PC 15:0_16:1

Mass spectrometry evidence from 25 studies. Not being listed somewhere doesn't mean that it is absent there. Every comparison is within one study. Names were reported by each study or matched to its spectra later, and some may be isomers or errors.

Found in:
ear skin (Mus musculus) — 2 studies
bone marrow-derived macrophages (Mus musculus) — 2 studies
liver (Mus musculus) — 2 studies
1771 cells (Canis lupus familiaris) — 1 study
17CM98 cells (Canis lupus familiaris) — 1 study
Abram cells (Canis lupus familiaris) — 1 study
Angus cells (Canis lupus familiaris) — 1 study
Bliley cells (Canis lupus familiaris) — 1 study
C2 cells (Canis lupus familiaris) — 1 study
CML10C2 cells (Canis lupus familiaris) — 1 study
CML6M cells (Canis lupus familiaris) — 1 study
CMT12 cells (Canis lupus familiaris) — 1 study
CMT27 cells (Canis lupus familiaris) — 1 study
CTAC cells (Canis lupus familiaris) — 1 study
Cindy-HSA cells (Canis lupus familiaris) — 1 study
D17 cells (Canis lupus familiaris) — 1 study
DH82 cells (Canis lupus familiaris) — 1 study
Den-HSA cells (Canis lupus familiaris) — 1 study
Gracie cells (Canis lupus familiaris) — 1 study
HMPOS cells (Canis lupus familiaris) — 1 study
Jones cells (Canis lupus familiaris) — 1 study
Kinsey cells (Canis lupus familiaris) — 1 study
Nike cells (Canis lupus familiaris) — 1 study
OS24 cells (Canis lupus familiaris) — 1 study
OSA8 cells (Canis lupus familiaris) — 1 study
PARKS cells (Canis lupus familiaris) — 1 study
SB cells (Canis lupus familiaris) — 1 study
STSA-1 cells (Canis lupus familiaris) — 1 study
Tyler1 cells (Canis lupus familiaris) — 1 study
Yamane cells (Canis lupus familiaris) — 1 study
skeletal muscle (Danio rerio) — 1 study
HEK293 cells (Homo sapiens) — 1 study
dried blood spots (Homo sapiens) — 1 study
blood serum (Homo sapiens) — 1 study
tongue (Homo sapiens) — 1 study
dedifferentiated liposarcoma cells (Homo sapiens) — 1 study
subcutaneous adipose tissue (Homo sapiens) — 1 study
visceral adipose tissue (Homo sapiens) — 1 study
A375 cells (Homo sapiens) — 1 study
HCT116 spheroids (Homo sapiens) — 1 study
HT-29 spheroids (Homo sapiens) — 1 study
U2OS cells (Homo sapiens) — 1 study
MCF-7 cells (Homo sapiens) — 1 study
T-47D cells (Homo sapiens) — 1 study
A549 cells (Homo sapiens) — 1 study
MIA PaCa-2 cells (Homo sapiens) — 1 study
Hep3B cells (Homo sapiens) — 1 study
RCC4 cells (Homo sapiens) — 1 study
dorsolateral prefrontal cortex (Homo sapiens) — 1 study
blood plasma (Mus musculus) — 1 study
brain (Mus musculus) — 1 study
spleen (Myotis lucifugus) — 1 study
spleen (Myotis lucifugus with Pseudogymnoascus destructans) — 1 study
white adipose tissue (Myotis lucifugus) — 1 study

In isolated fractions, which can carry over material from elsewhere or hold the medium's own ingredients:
SK-MEL-28 cells, extracellular vesicles (Homo sapiens) — 1 study
skeletal muscle, mitochondria (Mus musculus) — 1 study

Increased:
TLR2 ligand (48 h) vs untreated — bone marrow-derived macrophages from male C57BL/6J mice — 3.5x (n=4)
TLR4 ligand (48 h) vs untreated — bone marrow-derived macrophages from male C57BL/6J mice — 2.7x (n=4)
TLR7 ligand (48 h) vs untreated — bone marrow-derived macrophages from male C57BL/6J mice — 5x (n=4)
TLR9 ligand (48 h) vs untreated — bone marrow-derived macrophages from male C57BL/6J mice — 6.2x (n=4); this study has 4 more such comparisons
TLR2 ligand (24 h) vs untreated — bone marrow-derived macrophages differentiated in culture from C57BL/6J mice — 2x (n=4)
TLR7 ligand (24 h) vs untreated — bone marrow-derived macrophages differentiated in culture from C57BL/6J mice — 2.2x (n=4)
TLR9 ligand (24 h) vs untreated — bone marrow-derived macrophages differentiated in culture from C57BL/6J mice — 1.9x (n=4)
TLR2 ligand (48 h) vs untreated — bone marrow-derived macrophages differentiated in culture from C57BL/6J mice — 3.5x (n=4); this study has 3 more such comparisons
TLR2 ligand (48 h) vs untreated, wild type — bone marrow-derived macrophages from C57BL/6J mice — 3.2x (n=4)
TLR4 ligand (48 h) vs untreated, wild type — bone marrow-derived macrophages from C57BL/6J mice — 2.4x (n=4)
TLR2 ligand (48 h) vs untreated, TRIF knockout — bone marrow-derived macrophages from C57BL/6J mice — 3x (n=4)
TLR3 ligand (48 h) vs untreated, TRIF knockout — bone marrow-derived macrophages from C57BL/6J mice — 2.4x (n=4)
TLR4 ligand (48 h) vs untreated, TRIF knockout — bone marrow-derived macrophages from C57BL/6J mice — 2.8x (n=3)
TLR2 ligand (48 h) vs untreated — bone marrow-derived macrophages from C57BL/6J mice — 3.7x (n=4)
TLR4 ligand (48 h) vs untreated — bone marrow-derived macrophages from C57BL/6J mice — 2.7x (n=4)
TLR7 ligand (48 h) vs untreated — bone marrow-derived macrophages from C57BL/6J mice — 3.5x (n=4)
TLR9 ligand (48 h) vs untreated — bone marrow-derived macrophages from C57BL/6J mice — 3.6x (n=4)
TLR4 ligand (48 h) vs untreated, in MyD88 knockout — bone marrow-derived macrophages from C57BL/6J mice — 1.6x (n=4)
interferon-beta vs untreated — bone marrow-derived macrophages from C57BL/6J mice, wild-type — 1.9x (n=4)
interferon-gamma vs untreated — bone marrow-derived macrophages from C57BL/6J mice, wild-type — 1.9x (n=4)
TLR4 ligand vs untreated — bone marrow-derived macrophages from C57BL/6J mice, wild-type — 2.6x (n=4)
TLR4 ligand plus interferon-gamma vs untreated — bone marrow-derived macrophages from C57BL/6J mice, wild-type — 2.4x (n=4); this study has 3 more such comparisons
LPS plus IFNγ vs untreated — bone marrow-derived macrophages from mice — 2.4x (n=4)
cerulenin (IC50, 48 h) vs control — human HCT 116 colorectal cancer spheroids — 1.7x (n=5)
ethanol binge (5 g/kg, 9 h) vs saline, fat-1 mice on a high-fat diet — liver of female fat-1 transgenic mice fed a high-fat diet — 1.8x (n=7)
palbociclib (200 nM, 7 days) vs DMSO — human T-47D breast cancer cells — 2.1x (n=4)
giredestrant plus palbociclib (7 days) vs DMSO — human T-47D breast cancer cells — 1.6x (n=4)

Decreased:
full-length NRF2 vs luciferase construct, both with doxycycline — human A549 lung cancer cells with doxycycline-inducible NRF2 shRNA and rescue construct — 1.5x (n=4)
gemcitabine-resistant vs control — human MiaPaCa2 pancreatic cancer cells — 1.6x (n=3)